rpl3001 (Large ribosomal subunit protein eL30A) in Schizosaccharomyces pombe

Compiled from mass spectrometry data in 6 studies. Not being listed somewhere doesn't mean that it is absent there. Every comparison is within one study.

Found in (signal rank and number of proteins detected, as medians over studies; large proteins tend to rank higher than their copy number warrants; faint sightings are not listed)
- cultured cells | rank 290 of 2400 (3 studies, 220 to 310)

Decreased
- phosphate-free medium for 4 h vs before starvation [Schizosaccharomyces pombe whole-cell lysates]: 1.6-fold
- phosphate-free medium for 8 h vs before starvation [Schizosaccharomyces pombe whole-cell lysates]: 2.9-fold
- phosphate-free medium for 12 h vs before starvation [Schizosaccharomyces pombe whole-cell lysates]: 3.6-fold
- phosphate-free medium for 24 h vs before starvation [Schizosaccharomyces pombe whole-cell lysates]: 4.8-fold
- phosphate starvation for 12 h vs phosphate-replete medium [culture medium of Schizosaccharomyces pombe cells grown in defined synthetic medium for 12 h]: 1.7-fold (n=3)

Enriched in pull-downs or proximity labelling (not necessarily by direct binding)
- Hap2-GFP pull-down vs untagged control [anti-GFP pull-downs from fission yeast cells]: 3.6-fold (n=3)